Title: Wfikkn2 (WAP, Kazal, immunoglobulin, Kunitz and NTR domain-containing protein 2), Mus musculus

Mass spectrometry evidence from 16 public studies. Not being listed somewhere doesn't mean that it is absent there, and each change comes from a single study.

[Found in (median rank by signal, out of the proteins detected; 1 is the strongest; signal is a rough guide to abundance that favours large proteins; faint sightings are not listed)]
  cerebrospinal fluid — rank 480 of 1500 (6 studies, 400 to 750)
  blood plasma — rank 940 of 2400 (1 study)
  ascites — rank 800 of 1500 (2 studies, 670 to 940)
  blood myeloid cells — rank 2700 of 6000 (1 study)
  spleen — rank 3700 of 7800 (2 studies, 3400 to 4000)
  kidney glomerulus — rank 4100 of 8800 (1 study)

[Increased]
  germline Ucp1 knockout vs wild type, in brown adipose tissue of adult mice: 2.7-fold (n=8)
  Lrrc58 knockdown vs scramble shRNA, in liver of adult male C57BL/6J mice: 1.3-fold (n=7)

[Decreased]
  4 weeks vs 1 week of age, in brain of C57BL/6J mice: 2.3-fold (n=9)
  4 weeks vs 1 week of age, in kidney of C57BL/6J mice: 1.9-fold (n=10)

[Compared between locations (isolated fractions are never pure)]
  cTECs vs mTECs, in Mus musculus: 1.6-fold lower (n=3)